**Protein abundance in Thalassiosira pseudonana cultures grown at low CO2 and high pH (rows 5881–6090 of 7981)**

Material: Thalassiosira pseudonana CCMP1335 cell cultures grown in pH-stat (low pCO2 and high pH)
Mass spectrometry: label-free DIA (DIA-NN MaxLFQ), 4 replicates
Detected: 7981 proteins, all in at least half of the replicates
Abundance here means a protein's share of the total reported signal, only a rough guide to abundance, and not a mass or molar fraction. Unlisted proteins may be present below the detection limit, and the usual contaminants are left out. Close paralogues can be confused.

Gene name,Protein,Abundance (ppm)
THAPSDRAFT_9436,Fe2OG dioxygenase domain-containing protein,3.6
THAPSDRAFT_23300,Uncharacterized protein,3.6
THAPSDRAFT_23750,RanBP2-type domain-containing protein,3.6
THAPSDRAFT_4347,F-box domain-containing protein,3.6
THAPSDRAFT_3750,Uncharacterized protein,3.6
THAPSDRAFT_11228,Aspartate/glutamate/uridylate kinase domain-containing protein,3.6
THAPSDRAFT_4012,Uncharacterized protein,3.5
THAPSDRAFT_25161,Uncharacterized protein,3.5
THAPSDRAFT_21841,HSF-type DNA-binding domain-containing protein,3.5
THAPSDRAFT_5875,Uncharacterized protein,3.5
THAPSDRAFT_1906,Uncharacterized protein,3.5
THAPSDRAFT_38736,Protein kinase domain-containing protein,3.5
THAPSDRAFT_926,Methyltransferase domain-containing protein,3.5
THAPSDRAFT_2492,Membrane transporter protein,3.5
THAPS_6693,SET domain-containing protein,3.5
THAPSDRAFT_4730,Uncharacterized protein,3.5
THAPSDRAFT_3124,Condensin complex subunit 2,3.5
THAPSDRAFT_7508,Hemerythrin-like domain-containing protein,3.5
THAPSDRAFT_10493,Large ribosomal subunit protein bL12 C-terminal domain-containing protein,3.5
THAPSDRAFT_8582,Sulfotransferase domain-containing protein,3.5
THAPSDRAFT_12846,Uncharacterized protein,3.5
THAPSDRAFT_264002,Guanyl nucleotide exchange factor,3.5
THAPSDRAFT_6472,Uncharacterized protein,3.5
THAPSDRAFT_7550,CMP/dCMP-type deaminase domain-containing protein,3.5
THAPSDRAFT_21909,BZIP domain-containing protein,3.5
THAPSDRAFT_5789,Methyltransferase domain-containing protein,3.5
THAPSDRAFT_7487,Major facilitator superfamily (MFS) profile domain-containing protein,3.5
THAPSDRAFT_268574,Mitochondrial import inner membrane translocase subunit TIM22,3.5
THAPSDRAFT_21545,Uncharacterized protein,3.5
THAPSDRAFT_3378,Hikeshi-like domain-containing protein,3.5
THAPS_35297,Trimethylguanosine synthase,3.5
THAPSDRAFT_269135,Uncharacterized protein,3.5
THAPSDRAFT_268745,Pentatricopeptide repeat-containing protein-mitochondrial domain-containing protein,3.5
THAPS_7121,Sacsin/Nov domain-containing protein,3.5
THAPSDRAFT_8461,Uncharacterized protein,3.5
THAPSDRAFT_33717,Maleylacetoacetate isomerase,3.5
THAPSDRAFT_269889,Protein kinase domain-containing protein,3.5
THAPS_263205,Prohibitin,3.5
THAPSDRAFT_24738,Uncharacterized protein,3.5
THAPSDRAFT_22971,Uncharacterized protein,3.5
THAPSDRAFT_24641,MCM3-like winged helix domain-containing protein,3.5
THAPSDRAFT_20598,Uncharacterized protein,3.5
THAPSDRAFT_25054,Uncharacterized protein,3.5
THAPS_6692,BTB domain-containing protein,3.5
THAPSDRAFT_10297,Uncharacterized protein,3.5
THAPS_11005,Uncharacterized protein,3.5
THAPSDRAFT_23061,Uncharacterized protein,3.5
THAPSDRAFT_262907,Chitin-binding type-2 domain-containing protein,3.5
THAPSDRAFT_37367,peptidylprolyl isomerase,3.5
THAPSDRAFT_11613,UNC-45/Cro1/She4 central domain-containing protein,3.5
THAPSDRAFT_25617,SPX domain-containing protein,3.5
THAPSDRAFT_268352,Cation transport ATPase,3.4
THAPSDRAFT_260962,Rhodanese domain-containing protein,3.4
THAPSDRAFT_20906,Fe2OG dioxygenase domain-containing protein,3.4
THAPSDRAFT_5273,CSC1/OSCA1-like 7TM region domain-containing protein,3.4
THAPSDRAFT_5212,C3H1-type domain-containing protein,3.4
THAPSDRAFT_4576,Protein DETOXIFICATION,3.4
THAPSDRAFT_37232,Extradiol ring-cleavage dioxygenase class III enzyme subunit B domain-containing protein,3.4
THAPSDRAFT_23967,SPX domain-containing protein,3.4
THAPSDRAFT_7503,Ubiquitin-like domain-containing protein,3.4
THAPSDRAFT_20766,Hexose transporter 1,3.4
THAPSDRAFT_32029,Methyltransferase,3.4
THAPSDRAFT_1446,Uncharacterized protein,3.4
THAPSDRAFT_22823,Repressor of RNA polymerase III transcription,3.4
THAPSDRAFT_13343,ABC transporter domain-containing protein,3.4
THAPSDRAFT_24850,Uncharacterized protein,3.4
THAPSDRAFT_8438,PROP1-like PPR domain-containing protein,3.4
THAPSDRAFT_17310,Phosphoglycerate mutase-like protein,3.4
THAPSDRAFT_10624,Integrin alpha N-terminal domain-containing protein,3.4
THAPSDRAFT_1460,Methyltransferase domain-containing protein,3.4
THAPSDRAFT_24614,Spp2/MOS2 G-patch domain-containing protein,3.4
THAPSDRAFT_6173,Uncharacterized protein,3.4
THAPSDRAFT_33376,Dephospho-CoA kinase,3.4
THAPSDRAFT_23704,Uncharacterized protein,3.4
THAPSDRAFT_263599,Orc1-like AAA ATPase domain-containing protein,3.4
THAPSDRAFT_25511,Uncharacterized protein,3.4
THAPSDRAFT_3811,Nucleotide-diphospho-sugar transferase domain-containing protein,3.4
THAPSDRAFT_24067,Uncharacterized protein,3.4
THAPSDRAFT_5018,Mitogen-activated protein kinase,3.4
THAPS_7216,Glycoside-hydrolase family GH114 TIM-barrel domain-containing protein,3.4
THAPSDRAFT_24019,UmuC domain-containing protein,3.4
THAPSDRAFT_23707,Ysc84 actin-binding domain-containing protein,3.4
THAPSDRAFT_24624,Uncharacterized protein,3.4
THAPSDRAFT_23720,CS domain-containing protein,3.4
apc10,Anaphase promoting complex subunit 10,3.4
THAPSDRAFT_11606,Mitochondrial ribonuclease P catalytic subunit,3.4
THAPS_25320,Uncharacterized protein,3.4
THAPSDRAFT_23127,Uncharacterized protein,3.4
THAPSDRAFT_24658,Vta1/callose synthase N-terminal domain-containing protein,3.4
THAPSDRAFT_268963,PUM-HD domain-containing protein,3.4
THAPSDRAFT_5314,Uncharacterized protein,3.3
THAPSDRAFT_10057,Uncharacterized protein,3.3
THAPS_7182,Uncharacterized protein,3.3
THAPSDRAFT_6143,Uncharacterized protein,3.3
THAPSDRAFT_5635,Uncharacterized protein,3.3
THAPSDRAFT_1086,Uncharacterized protein,3.3
THAPSDRAFT_23072,Uncharacterized protein,3.3
THAPSDRAFT_262632,"Beta-1,4-galactosyltransferase",3.3
THAPSDRAFT_4921,DUF2779 domain-containing protein,3.3
THAPSDRAFT_2045,Uncharacterized protein,3.3
THAPSDRAFT_7554,Uncharacterized protein,3.3
THAPSDRAFT_22801,Uncharacterized protein,3.3
THAPSDRAFT_2273,Uncharacterized protein,3.3
THAPSDRAFT_19262,Uncharacterized protein,3.3
THAPSDRAFT_38216,ABC1 atypical kinase-like domain-containing protein,3.3
THAPSDRAFT_21846,DNA replication complex GINS protein SLD5,3.3
THAPSDRAFT_268344,BZIP domain-containing protein,3.3
THAPS_799,ABC transporter,3.3
THAPSDRAFT_24358,RAP domain-containing protein,3.3
THAPSDRAFT_6240,Uncharacterized protein,3.3
THAPSDRAFT_25229,Uncharacterized protein,3.3
THAPS_6952,Uncharacterized protein,3.3
THAPSDRAFT_9514,Uncharacterized protein,3.3
THAPSDRAFT_6291,Pirin N-terminal domain-containing protein,3.3
THAPSDRAFT_4002,Peptidase M14 domain-containing protein,3.3
THAPSDRAFT_25748,Aminotransferase class V domain-containing protein,3.3
THAPSDRAFT_11887,Uncharacterized protein,3.3
ZFP16,histone acetyltransferase,3.3
THAPS_264494,protein acetyllysine N-acetyltransferase,3.3
THAPSDRAFT_11842,Peptidase S26 domain-containing protein,3.3
THAPSDRAFT_2951,Vps72/YL1 C-terminal domain-containing protein,3.3
THAPSDRAFT_24078,Uncharacterized protein,3.3
THAPSDRAFT_4563,Uncharacterized protein,3.2
THAPSDRAFT_20743,Uncharacterized protein,3.2
THAPSDRAFT_32779,GPN-loop GTPase 2,3.2
THAPSDRAFT_2767,ABC1 atypical kinase-like domain-containing protein,3.2
THAPS_7054,Uncharacterized protein,3.2
THAPSDRAFT_25513,Meiotic nuclear division protein 1,3.2
THAPSDRAFT_23054,Uncharacterized protein,3.2
THAPSDRAFT_23027,Ion transport domain-containing protein,3.2
THAPSDRAFT_2294,Uncharacterized protein,3.2
THAPSDRAFT_3056,Uncharacterized protein,3.2
THAPSDRAFT_31885,Protein kinase domain-containing protein,3.2
THAPSDRAFT_2378,Uncharacterized protein,3.2
THAPSDRAFT_2838,WW domain-containing protein,3.2
THAPSDRAFT_6288,Uncharacterized protein,3.2
THAPSDRAFT_11205,AB hydrolase-1 domain-containing protein,3.2
ZFP3,Zinc finger like protein,3.2
THAPSDRAFT_16287,Protein kinase domain-containing protein,3.2
THAPSDRAFT_7845,Uncharacterized protein,3.2
THAPSDRAFT_11614,GPN-loop GTPase 3,3.2
THAPSDRAFT_22830,Choline transporter-like protein,3.2
THAPSDRAFT_17952,Uncharacterized protein,3.2
THAPS_23396,Uncharacterized protein,3.2
THAPSDRAFT_25490,AB hydrolase-1 domain-containing protein,3.2
THAPSDRAFT_2514,J domain-containing protein,3.2
THAPSDRAFT_33973,PNPLA domain-containing protein,3.2
THAPS_38193,Uncharacterized protein,3.2
THAPSDRAFT_3946,Peptidase A1 domain-containing protein,3.2
THAPSDRAFT_8058,EF-hand domain-containing protein,3.2
THAPSDRAFT_22706,Pentacotripeptide-repeat region of PRORP domain-containing protein,3.2
THAPSDRAFT_1863,Chromo domain-containing protein,3.2
THAPSDRAFT_bd1221,ATP-dependent DNA helicase,3.2
THAPSDRAFT_262359,Guanyl nucleotide exchange factor,3.2
THAPSDRAFT_41637,PNPLA domain-containing protein,3.2
THAPSDRAFT_1040,Uncharacterized protein,3.2
THAPSDRAFT_36275,Histone acetyltransferase,3.2
THAPSDRAFT_269335,Mannosyl phosphorylinositol ceramide synthase SUR1,3.2
THAPSDRAFT_10468,Thiamine phosphate synthase/TenI domain-containing protein,3.2
THAPS_7304,Sulfotransferase domain-containing protein,3.2
THAPSDRAFT_4256,Uncharacterized protein,3.2
THAPSDRAFT_23691,HD domain-containing protein,3.2
THAPSDRAFT_1125,Uncharacterized protein,3.2
THAPSDRAFT_5757,Sulfotransferase domain-containing protein,3.2
THAPSDRAFT_269169,Beach domain-containing protein,3.2
THAPS_11018,Uncharacterized protein,3.2
THAPSDRAFT_20625,Uncharacterized protein,3.2
THAPSDRAFT_22708,Chitin-binding type-2 domain-containing protein,3.2
THAPSDRAFT_38360,Peptidase C1A papain C-terminal domain-containing protein,3.2
THAPSDRAFT_23010,Endonuclease/exonuclease/phosphatase domain-containing protein,3.2
THAPSDRAFT_261925,PPM-type phosphatase domain-containing protein,3.1
THAPSDRAFT_31121,RRM domain-containing protein,3.1
THAPSDRAFT_10222,VASt domain-containing protein,3.1
THAPSDRAFT_5457,Sulfotransferase domain-containing protein,3.1
THAPSDRAFT_1744,"Histone-lysine N-methyltransferase, H3 lysine-79 specific",3.1
THAPSDRAFT_20653,TRUD domain-containing protein,3.1
THAPSDRAFT_25677,SLC41A/MgtE integral membrane domain-containing protein,3.1
THAPSDRAFT_5009,Uncharacterized protein,3.1
THAPSDRAFT_3009,Uncharacterized protein,3.1
THAPSDRAFT_9167,Uncharacterized protein,3.1
THAPSDRAFT_22603,Orc1-like AAA ATPase domain-containing protein,3.1
THAPSDRAFT_21022,SET domain-containing protein,3.1
THAPSDRAFT_932,Protein PNS1,3.1
THAPSDRAFT_2728,HMG box domain-containing protein,3.1
THAPSDRAFT_4578,t-SNARE coiled-coil homology domain-containing protein,3.1
THAPS_6705,Impact N-terminal domain-containing protein,3.1
THAPS_10810,Acid phosphatase,3.1
THAPSDRAFT_268931,Disease resistance R13L4/SHOC-2-like LRR domain-containing protein,3.1
THAPSDRAFT_262828,Vascular plant-like receptor-like protein kinase,3.1
THAPSDRAFT_22378,Uncharacterized protein,3.1
THAPSDRAFT_bd1944,Beta-glucuronidase C-terminal domain-containing protein,3.1
THAPSDRAFT_30979,HIT domain-containing protein,3.1
THAPSDRAFT_10398,DUF2786 domain-containing protein,3.1
THAPSDRAFT_8324,Sulfotransferase domain-containing protein,3.1
THAPSDRAFT_11127,Cystatin domain-containing protein,3.1
THAPSDRAFT_21088,Helicase-associated domain-containing protein,3.1
THAPSDRAFT_24826,Uncharacterized protein,3.1
THAPSDRAFT_6456,JmjC domain-containing protein,3.1
THAPSDRAFT_268024,Methyltransferase,3.1
THAPSDRAFT_263428,WD40-repeat protein,3
THAPSDRAFT_269717,HSP70 domain-containing protein,3
THAPSDRAFT_269858,C2H2-type domain-containing protein,3
THAPS_10979,mRNA (guanine-N(7))-methyltransferase,3
THAPSDRAFT_8038,Uncharacterized protein,3
THAPS_23642,Uncharacterized protein,3
THAPSDRAFT_24026,Uncharacterized protein,3
THAPSDRAFT_20794,Uncharacterized protein,3
THAPSDRAFT_10403,Mechanosensitive ion channel MscS domain-containing protein,3
THAPSDRAFT_4674,Palmitoyltransferase,3
THAPSDRAFT_8084,Sulfotransferase domain-containing protein,3